## Drosophila melanogaster Mct1 EG:103B4.3 protein

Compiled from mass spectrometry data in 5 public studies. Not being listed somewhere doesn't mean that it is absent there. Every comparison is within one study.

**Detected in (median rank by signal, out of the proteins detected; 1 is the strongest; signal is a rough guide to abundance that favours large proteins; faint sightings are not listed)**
- flight muscle: rank 1300 of 2200 (1 study)
- prepupa: rank 3100 of 6900 (1 study)

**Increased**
- dissected guts of adult male Drosophila melanogaster | P. entomophila infection (16 h) vs uninfected | 1.6-fold (n=5)

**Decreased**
- fat body of third instar Drosophila melanogaster larvae | POLγ exonuclease-deficient mtDNA mutator vs tamas wild-type control | 2.1-fold (n=4)
- whole third instar Drosophila melanogaster larvae | POLγ exonuclease-deficient mtDNA mutator vs tamas wild-type control | 2-fold (n=4)
- whole third instar Drosophila melanogaster larvae | heterozygous dilp1 mutation vs mtDNA mutator alone | 2.1-fold (n=4)

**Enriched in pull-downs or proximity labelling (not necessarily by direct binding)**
- NeutrAvidin pull-downs of biotinylated proteins from fat body of Drosophila melanogaster larvae 6 h after wing imaginal disc ablation | Golgi Mgat2-TurboID vs cytosolic V5-TurboID labeling | 2.1-fold (n=3)